iutA, Putative TonB-dependent receptor, Pseudomonas aeruginosa

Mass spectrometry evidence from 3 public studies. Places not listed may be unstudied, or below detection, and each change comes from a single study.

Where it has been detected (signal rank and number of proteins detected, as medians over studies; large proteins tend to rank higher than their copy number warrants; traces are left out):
* pellicle biofilm; #960 of 1800 (1 study)

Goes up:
* nutrient-replete growth vs 48 h nitrogen starvation, in Pseudomonas aeruginosa UCBPP-PA14 cells in MOPS minimal medium: 3.6-fold (n=4)

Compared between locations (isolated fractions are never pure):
* polyphosphate granule-enriched pellet vs whole cell lysate, in Pseudomonas aeruginosa UCBPP-PA14 cells grown in minimal medium: quantified only in Whole lysate (n=2)